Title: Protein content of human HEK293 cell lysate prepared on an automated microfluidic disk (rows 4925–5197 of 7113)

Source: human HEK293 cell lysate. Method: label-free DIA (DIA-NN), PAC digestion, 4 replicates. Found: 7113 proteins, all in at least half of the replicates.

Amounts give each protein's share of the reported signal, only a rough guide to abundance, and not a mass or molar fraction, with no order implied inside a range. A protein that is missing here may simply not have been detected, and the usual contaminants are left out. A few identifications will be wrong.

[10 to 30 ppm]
- ACTMAP, Actin maturation protease
- ACTR5, Actin-related protein 5
- ADAM17, Disintegrin and metalloproteinase domain-containing protein 17
- ADGRL2, Adhesion G protein-coupled receptor L2
- AKAP9, A-kinase anchor protein 9
- AKT1, RAC-alpha serine/threonine-protein kinase
- AKTIP, AKT-interacting protein
- ALG6, Dolichyl pyrophosphate Man9GlcNAc2 alpha-1,3-glucosyltransferase
- ALKBH1, Nucleic acid dioxygenase ALKBH1
- ALKBH7, Alpha-ketoglutarate-dependent dioxygenase alkB homolog 7, mitochondrial
- ANXA1, Annexin A1
- ARF6, ADP-ribosylation factor 6
- ARHGAP35, Rho GTPase-activating protein 35
- ARHGAP5, Rho GTPase-activating protein 5
- ARL15, ADP-ribosylation factor-like protein 15
- ARMH3, Armadillo-like helical domain-containing protein 3
- ARRB1, Beta-arrestin-1
- ASCC1, Activating signal cointegrator 1 complex subunit 1
- ASMTL, Probable bifunctional dTTP/UTP pyrophosphatase/methyltransferase protein
- ATAT1, Alpha-tubulin N-acetyltransferase 1
- ATF6B, Cyclic AMP-dependent transcription factor ATF-6 beta
- ATP2C1, Calcium-transporting ATPase type 2C member 1
- ATP5MF, ATP synthase F(0) complex subunit f, mitochondrial
- ATP6AP2, Renin receptor
- ATRAID, All-trans retinoic acid-induced differentiation factor
- B9D1, B9 domain-containing protein 1
- BBX, HMG box transcription factor BBX
- BOLA3, BolA-like protein 3
- BRCC3, Lys-63-specific deubiquitinase BRCC36
- BRI3BP, BRI3-binding protein
- C1orf226, Uncharacterized protein C1orf226
- C2CD5, C2 domain-containing protein 5
- CCNH, Cyclin-H
- CDC26, Anaphase-promoting complex subunit CDC26
- CDC7, Cell division cycle 7-related protein kinase
- CDCA2, Cell division cycle-associated protein 2
- CDK7, Cyclin-dependent kinase 7
- CEP128, Centrosomal protein of 128 kDa
- CEP55, Centrosomal protein of 55 kDa
- CEP85, Centrosomal protein of 85 kDa
- CHCHD7, Coiled-coil-helix-coiled-coil-helix domain-containing protein 7
- CHD6, Chromodomain-helicase-DNA-binding protein 6
- CHML, Rab proteins geranylgeranyltransferase component A 2
- CHST14, Carbohydrate sulfotransferase 14
- CIAO2A, Cytosolic iron-sulfur assembly component 2A
- CINP, Cyclin-dependent kinase 2-interacting protein
- CLCN3, H(+)/Cl(-) exchange transporter 3
- CLK2, Dual specificity protein kinase CLK2
- CLPTM1L, Lipid scramblase CLPTM1L
- CMC4, Cx9C motif-containing protein 4
- COMMD4, COMM domain-containing protein 4
- COMMD6, COMM domain-containing protein 6
- COMMD9, COMM domain-containing protein 9
- COQ6, Ubiquinone biosynthesis monooxygenase COQ6, mitochondrial
- CREB5, Cyclic AMP-responsive element-binding protein 5
- CRELD2, Protein disulfide isomerase CRELD2
- CRIPT, Cysteine-rich PDZ-binding protein
- CSNK1G3, Casein kinase I isoform gamma-3
- CXorf38, Uncharacterized protein CXorf38
- DCTN6, Dynactin subunit 6
- DENND6A, Protein DENND6A
- DFFB, DNA fragmentation factor subunit beta
- DGCR8, Microprocessor complex subunit DGCR8
- DMAC2L, ATP synthase subunit s, mitochondrial
- DNAJB12, DnaJ homolog subfamily B member 12
- DNAJC13, DnaJ homolog subfamily C member 13
- DNMT3B, DNA (cytosine-5)-methyltransferase 3B
- DPF3, Zinc finger protein DPF3
- DSCC1, Sister chromatid cohesion protein DCC1
- EEF2K, Eukaryotic elongation factor 2 kinase
- EFHD1, EF-hand domain-containing protein D1
- EFR3A, Protein EFR3 homolog A
- ELP6, Elongator complex protein 6
- ENPP1, Ectonucleotide pyrophosphatase/phosphodiesterase family member 1
- EPHX2, Bifunctional epoxide hydrolase 2
- ERF, ETS domain-containing transcription factor ERF
- ERI1, 3'-5' exoribonuclease 1
- ETNK1, Ethanolamine kinase 1
- FAM76B, Protein FAM76B
- FAM83H, Protein FAM83H
- FDFT1, Squalene synthase
- FKBP7, Peptidyl-prolyl cis-trans isomerase FKBP7
- FLVCR1, Choline/ethanolamine transporter FLVCR1
- FOXP1, Forkhead box protein P1
- GALE, UDP-glucose 4-epimerase
- GALNT7, N-acetylgalactosaminyltransferase 7
- GDAP1, Ganglioside-induced differentiation-associated protein 1
- GDE1, Glycerophosphodiester phosphodiesterase 1
- GET1, Guided entry of tail-anchored proteins factor 1
- GLT8D1, Glycosyltransferase 8 domain-containing protein 1
- GLTP, Glycolipid transfer protein
- GM2A, Ganglioside GM2 activator
- GPR89A, Golgi pH regulator A
- GPRIN1, G protein-regulated inducer of neurite outgrowth 1
- GRB10, Growth factor receptor-bound protein 10
- GSKIP, GSK3B-interacting protein
- GSTCD, Glutathione S-transferase C-terminal domain-containing protein
- HDAC3, Histone deacetylase 3
- HEATR6, HEAT repeat-containing protein 6
- HERC4, Probable E3 ubiquitin-protein ligase HERC4
- HERC5, E3 ISG15--protein ligase HERC5
- HYCC1, Hyccin
- IFI30, Gamma-interferon-inducible lysosomal thiol reductase
- IFRD2, Interferon-related developmental regulator 2
- IFT57, Intraflagellar transport protein 57 homolog
- INTS11, Integrator complex subunit 11
- INTS5, Integrator complex subunit 5
- IPO13, Importin-13
- ITGA2, Integrin alpha-2
- ITPR2, Inositol 1,4,5-trisphosphate-gated calcium channel ITPR2
- JADE3, Protein Jade-3
- JMJD4, 2-oxoglutarate and iron-dependent oxygenase JMJD4
- KAT14, Cysteine-rich protein 2-binding protein
- KAT6A, Histone acetyltransferase KAT6A
- KIF20B, Kinesin-like protein KIF20B
- KLF12, Krueppel-like factor 12
- LCOR, Ligand-dependent corepressor
- LPCAT1, Lysophosphatidylcholine acyltransferase 1
- LRSAM1, E3 ubiquitin-protein ligase LRSAM1
- LSG1, Large subunit GTPase 1 homolog
- MAD2L2, Mitotic spindle assembly checkpoint protein MAD2B
- MAEA, E3 ubiquitin-protein transferase MAEA
- MAN1A2, Mannosyl-oligosaccharide 1,2-alpha-mannosidase IB
- MAP3K20, Mitogen-activated protein kinase kinase kinase 20
- MAPK14, Mitogen-activated protein kinase 14
- MARS2, Methionine--tRNA ligase, mitochondrial
- MED27, Mediator of RNA polymerase II transcription subunit 27
- MED6, Mediator of RNA polymerase II transcription subunit 6
- MEX3A, RNA-binding protein MEX3A
- MID1IP1, Mid1-interacting protein 1
- MIDEAS, Mitotic deacetylase-associated SANT domain protein
- MIEF1, Mitochondrial dynamics protein MIEF1
- MIS12, Protein MIS12 homolog
- MNAT1, CDK-activating kinase assembly factor MAT1
- MOCOS, Molybdenum cofactor sulfurase
- MON2, Protein MON2 homolog
- MPP7, MAGUK p55 subfamily member 7
- MRPL20, Large ribosomal subunit protein bL20m
- MTERF4, Transcription termination factor 4, mitochondrial
- MTFR1, Mitochondrial fission regulator 1
- MTMR3, Phosphatidylinositol-3,5-bisphosphate 3-phosphatase MTMR3
- MTMR9, Myotubularin-related protein 9
- NAPRT, Nicotinate phosphoribosyltransferase
- NCOA2, Nuclear receptor coactivator 2
- NDE1, Nuclear distribution protein nudE homolog 1
- NEK3, Serine/threonine-protein kinase Nek3
- NFKB1, Nuclear factor NF-kappa-B p105 subunit
- NFXL1, NF-X1-type zinc finger protein NFXL1
- NGLY1, Peptide-N(4)-(N-acetyl-beta-glucosaminyl)asparagine amidase
- NRBF2, Nuclear receptor-binding factor 2
- NSD3, Histone-lysine N-methyltransferase NSD3
- NUF2, Kinetochore protein Nuf2
- ORMDL3, ORM1-like protein 3
- OSGEPL1, tRNA N6-adenosine threonylcarbamoyltransferase, mitochondrial
- OSTC, Oligosaccharyltransferase complex subunit OSTC
- OXR1, Oxidation resistance protein 1
- OXSM, 3-oxoacyl-[acyl-carrier-protein] synthase, mitochondrial
- PAN3, PAN2-PAN3 deadenylation complex subunit PAN3
- PARD3, Partitioning defective 3 homolog
- PCIF1, mRNA (2'-O-methyladenosine-N(6)-)-methyltransferase
- PDSS2, All trans-polyprenyl-diphosphate synthase PDSS2
- PHLPP1, PH domain leucine-rich repeat-containing protein phosphatase 1
- PIAS1, E3 SUMO-protein ligase PIAS1
- PIGK, GPI-anchor transamidase
- PKN3, Serine/threonine-protein kinase N3
- PLGRKT, Plasminogen receptor (KT)
- POGLUT2, Protein O-glucosyltransferase 2
- POLR2M, DNA-directed RNA polymerase II subunit GRINL1A
- POLR3G, DNA-directed RNA polymerase III subunit RPC7
- PROCR, Endothelial protein C receptor
- PRR12, Proline-rich protein 12
- PRTFDC1, Phosphoribosyltransferase domain-containing protein 1
- PSMC3IP, Homologous-pairing protein 2 homolog
- QSER1, Glutamine and serine-rich protein 1
- RAB33B, Ras-related protein Rab-33B
- RADIL, Ras-associating and dilute domain-containing protein
- REEP4, Receptor expression-enhancing protein 4
- REL, Proto-oncogene c-Rel
- RNPC3, RNA-binding region-containing protein 3
- RP9, Retinitis pigmentosa 9 protein
- RSBN1, Lysine-specific demethylase 9
- RUSC1, AP-4 complex accessory subunit RUSC1
- SAV1, Protein salvador homolog 1
- SCRN2, Secernin-2
- SEC14L2, SEC14-like protein 2
- SELENOI, Ethanolaminephosphotransferase 1
- SELENOK, Selenoprotein K
- SELENOS, Selenoprotein S
- SENP1, Sentrin-specific protease 1
- SEPTIN3, Neuronal-specific septin-3
- SH2B1, SH2B adapter protein 1
- SIX1, Homeobox protein SIX1
- SKP2, S-phase kinase-associated protein 2
- SLC1A3, Excitatory amino acid transporter 1
- SLC25A15, Mitochondrial ornithine transporter 1
- SLC39A14, Metal cation symporter ZIP14
- SLC4A7, Sodium bicarbonate cotransporter 3
- SLC5A6, Sodium-dependent multivitamin transporter
- SLC7A11, Cystine/glutamate transporter
- SLU7, Pre-mRNA-splicing factor SLU7
- SMG1, Serine/threonine-protein kinase SMG1
- SMPDL3B, Acid sphingomyelinase-like phosphodiesterase 3b
- SNUPN, Snurportin-1
- SNX15, Sorting nexin-15
- SNX18, Sorting nexin-18
- SORT1, Sortilin
- SP3, Transcription factor Sp3
- SPRYD4, SPRY domain-containing protein 4
- SPRYD7, SPRY domain-containing protein 7
- SSBP4, Single-stranded DNA-binding protein 4
- SSH2, Protein phosphatase Slingshot homolog 2
- STAG1, Cohesin subunit SA-1
- STARD10, START domain-containing protein 10
- SUFU, Suppressor of fused homolog
- SVIP, Small VCP/p97-interacting protein
- SYF2, Pre-mRNA-splicing factor SYF2
- TAB2, TGF-beta-activated kinase 1 and MAP3K7-binding protein 2
- TBC1D5, TBC1 domain family member 5
- TBCEL, Tubulin-specific chaperone cofactor E-like protein
- TDRD3, Tudor domain-containing protein 3
- TENT4B, Terminal nucleotidyltransferase 4B
- TFAP4, Transcription factor AP-4
- THAP12, 52 kDa repressor of the inhibitor of the protein kinase
- TIMM21, Mitochondrial import inner membrane translocase subunit Tim21
- TMED1, Transmembrane emp24 domain-containing protein 1
- TMEM161A, Transmembrane protein 161A
- TMEM181, Transmembrane protein 181
- TMOD1, Tropomodulin-1
- TMUB2, Transmembrane and ubiquitin-like domain-containing protein 2
- TNIP1, TNFAIP3-interacting protein 1
- TOP3A, DNA topoisomerase 3-alpha
- TP73, Tumor protein p73
- TRAPPC13, Trafficking protein particle complex subunit 13
- TRIM11, E3 ubiquitin-protein ligase TRIM11
- TRIM56, E3 ubiquitin-protein ligase TRIM56
- TSR3, 18S rRNA aminocarboxypropyltransferase
- TTK, Dual specificity protein kinase TTK
- TTL, Tubulin--tyrosine ligase
- TUBA1A, Tubulin alpha-1A chain
- TUBE1, Tubulin epsilon chain
- TUBGCP4, Gamma-tubulin complex component 4
- TXNDC9, Thioredoxin domain-containing protein 9
- TYSND1, Peroxisomal leader peptide-processing protease
- UBA52, Ubiquitin-ribosomal protein eL40 fusion protein
- UBE2E3, Ubiquitin-conjugating enzyme E2 E3
- UBE3D, E3 ubiquitin-protein ligase E3D
- UBIAD1, UbiA prenyltransferase domain-containing protein 1
- UBP1, Upstream-binding protein 1
- UBR2, E3 ubiquitin-protein ligase UBR2
- UGP2, UTP--glucose-1-phosphate uridylyltransferase
- ULBP2, UL16-binding protein 2
- ULK3, Serine/threonine-protein kinase ULK3
- UQCC4, Ubiquinol-cytochrome c reductase complex assembly factor 4
- USE1, Vesicle transport protein USE1
- USP33, Ubiquitin carboxyl-terminal hydrolase 33
- VGLL4, Transcription cofactor vestigial-like protein 4
- VKORC1L1, Vitamin K epoxide reductase complex subunit 1-like protein 1
- VPS37C, Vacuolar protein sorting-associated protein 37C
- WASHC5, WASH complex subunit 5
- WDR11, WD repeat-containing protein 11
- WDR47, WD repeat-containing protein 47
- WDR7, WD repeat-containing protein 7
- WFS1, Wolframin
- WIPF1, WAS/WASL-interacting protein family member 1
- YIPF4, Protein YIPF4
- ZCCHC7, Zinc finger CCHC domain-containing protein 7
- ZFAND1, AN1-type zinc finger protein 1
- ZFP64, Zinc finger protein 64
- ZFYVE19, Abscission/NoCut checkpoint regulator
- ZKSCAN8, Zinc finger protein with KRAB and SCAN domains 8
- ZNF143, Zinc finger protein 143
- ZNF444, Zinc finger protein 444
- ZNF608, Zinc finger protein 608